Histoplasma capsulatum G186AR yeast proteome under zinc deprivation versus zinc-replete medium at 48 hours

Histoplasma capsulatum is a fungal pathogen that must acquire zinc inside the host, where zinc can be withheld as a defence. Yeast cells of strain G186AR were grown for 48 hours either in zinc-replete medium with 20 µM zinc sulfate or in medium containing the chelator diethylenetriaminepentaacetic acid (DTPA), which binds zinc and makes it unavailable. Whole-cell protein extracts were compared by label-free data-independent mass spectrometry.

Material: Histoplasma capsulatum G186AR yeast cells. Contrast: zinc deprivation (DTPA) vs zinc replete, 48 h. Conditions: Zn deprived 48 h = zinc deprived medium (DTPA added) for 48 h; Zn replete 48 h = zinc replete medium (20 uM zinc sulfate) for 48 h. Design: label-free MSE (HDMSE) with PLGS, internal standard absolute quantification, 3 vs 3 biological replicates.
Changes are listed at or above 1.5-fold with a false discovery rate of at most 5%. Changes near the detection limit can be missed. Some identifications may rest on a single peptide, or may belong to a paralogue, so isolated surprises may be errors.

Of 298 proteins compared, 1 was higher and none lower in “Zn deprived 48 h” than in “Zn replete 48 h”.

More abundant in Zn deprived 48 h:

| gene or accession | name | fold | same direction in |
| --- | --- | --- | --- |
| HCGB_3802 | ribose-phosphate pyrophosphokinase II 457 aa | 1.9× | 3/3 |

Ribose-phosphate pyrophosphokinase makes phosphoribosyl pyrophosphate, the precursor for purine, pyrimidine, histidine and tryptophan synthesis. It rose 1.9-fold under zinc deprivation; at this depth of coverage, the detected 48-hour response to zinc deprivation appears small. DTPA also binds other metals, so not every effect need be specific to zinc.